## Liver lipids in mice fed a high-fat diet in utero and after weaning versus control diet throughout

Male C57BL/6 mice born to mothers on a high-fat diet were kept on high-fat diet after weaning and compared with mice whose mothers and who themselves ate a control diet. Livers were perfused with PBS and lipids measured by shotgun lipidomics. The mice carry floxed Hif1a alleles without Cre and serve as the wild-type arm.

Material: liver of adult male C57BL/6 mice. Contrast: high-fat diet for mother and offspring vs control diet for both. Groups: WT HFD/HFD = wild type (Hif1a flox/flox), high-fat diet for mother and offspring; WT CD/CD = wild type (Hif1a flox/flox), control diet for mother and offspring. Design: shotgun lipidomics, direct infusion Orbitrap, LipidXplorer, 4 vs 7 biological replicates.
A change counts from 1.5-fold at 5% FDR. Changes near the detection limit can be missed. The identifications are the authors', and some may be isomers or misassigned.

Of 366 compounds compared, 66 were higher and none lower in “WT HFD/HFD” than in “WT CD/CD”.

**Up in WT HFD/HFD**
* TG 51:2; 22-fold, q=0.004
* TG 53:3; 16-fold, q=0.009
* TG 49:2; 15-fold, q=0.007
* TG 53:2; 15-fold, q=0.004
* TG 57:2; 13-fold, q=0.008
* TG 51:3; 13-fold, q=0.008
* TG 49:1; 12-fold, q=0.004
* TG 55:2; 12-fold, q=0.02
* TG 49:3; 11-fold, q=0.02
* TG 53:4; 11-fold, q=0.01
* TG 56:7; 10-fold, q=0.03
* TG 53:7; 9.9-fold, q=0.007
* TG 52:2; 9.8-fold, q=0.004
* TG 51:4; 9.5-fold, q=0.02
* TG 56:2; 9.4-fold, q=0.007
* TG 56:5; 9.4-fold, q=0.02
* TG 53:1; 8.8-fold, q=0.004
* TG 54:2; 8.5-fold, q=0.007
* TG 50:2; 7.8-fold, q=0.009
* TG 52:3; 7.8-fold, q=0.009
* TG 47:1; 7.8-fold, q=0.01
* TG 54:3; 7.8-fold, q=0.02
* TG 58:5; 7.7-fold, q=0.05
* TG 56:3; 7.4-fold, q=0.02
* TG 54:6; 7.4-fold, q=0.04
* TG 50:1; 7.1-fold, q=0.007
* TG 47:2; 6.9-fold, q=0.02
* TG 58:3; 6.7-fold, q=0.02
* TG 58:4; 6.5-fold, q=0.04
* TG 51:1; 6.4-fold, q=0.01
* TG 58:2; 6.3-fold, q=0.01
* TG 54:5; 6.1-fold, q=0.04
* TG 56:4; 6-fold, q=0.04
* Hex2Cer 18:1;O2/20:2; 6-fold, q=0.02
* TG 54:4; 6-fold, q=0.04
* TG 52:4; 5.9-fold, q=0.03
* TG 47:0; 5.9-fold, q=0.01
* TG 48:1; 5.9-fold, q=0.008
* TG 48:0; 5.8-fold, q=0.004
* TG 48:2; 5.7-fold, q=0.02
* TG 45:2; 5.6-fold, q=0.03
* Hex2Cer 18:1;O2/18:2; 5.3-fold, q=0.02
* Hex2Cer 18:1;O2/18:1; 5.2-fold, q=0.02
* TG 50:3; 4.7-fold, q=0.02
* TG 50:4; 4.6-fold, q=0.04
* TG 52:5; 4.4-fold, q=0.05
* TG 37:2; 4.3-fold, q=0.03
* CE 18:0; 3.9-fold, q=0.01
* TG 46:0; 3.9-fold, q=0.009
* DG 36:0; 3.4-fold, q=0.004
* Cer 18:1;O2/20:0; 3.1-fold, q=0.004
* SM 18:1;O2/18:0; 2.9-fold, q=0.009
* HexCer 18:1;O2/20:0; 2.7-fold, q=0.02
* DG 34:1; 2.6-fold, q=0.04
* Cer 18:1;O2/22:0; 2.6-fold, q=0.01
* CE 20:4; 2.6-fold, q=0.05
* DG 38:1; 2.4-fold, q=0.02
* Cer 18:1;O2/18:0; 2.2-fold, q=0.04
* PC 40:4; 2.2-fold, q=0.03
* PC 38:4; 2.2-fold, q=0.01
* DG 32:0; 2.2-fold, q=0.03
* DG 36:1; 2.2-fold, q=0.04
* PE 38:1; 2.1-fold, q=0.01
* SM 18:1;O2/22:1; 2-fold, q=0.04
* DG 30:0; 1.8-fold, q=0.04
* PE 38:4; 1.8-fold, q=0.05

Triacylglycerols dominate the increases, as expected for a fatty liver, with odd-chain species such as TG 51:2, 49:2 and 53:3 rising most. SM 18:1;O2/18:0 and PC 38:4 also increase. Values are mol% of identified lipids, so changes are in share of total lipid, not absolute amounts.